# Pmch (Pro-MCH), Rattus norvegicus

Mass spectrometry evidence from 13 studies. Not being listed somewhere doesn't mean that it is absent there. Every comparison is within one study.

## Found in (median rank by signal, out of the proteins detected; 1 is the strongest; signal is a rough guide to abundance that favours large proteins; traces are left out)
- hypothalamus  no. 6 of 77 (1 study)
- prefrontal cortex  no. 8 of 64 (1 study)
- dorsal striatum  no. 11 of 66 (1 study)
- amygdala  no. 12 of 76 (1 study)
- spinal cord  no. 2000 of 6600 (3 studies, 1600 to 4500)
- visual cortex  no. 1300 of 1900 (1 study)
- brain  no. 2200 of 5500 (2 studies, 1700 to 2700)
- hippocampus  no. 2900 of 8000 (3 studies, 1800 to 3100)
- nucleus accumbens  no. 2500 of 3700 (2 studies, 12 to 5100)
- neurointermediate lobe of pituitary  no. 4500 of 7400 (2 studies, 3800 to 5100)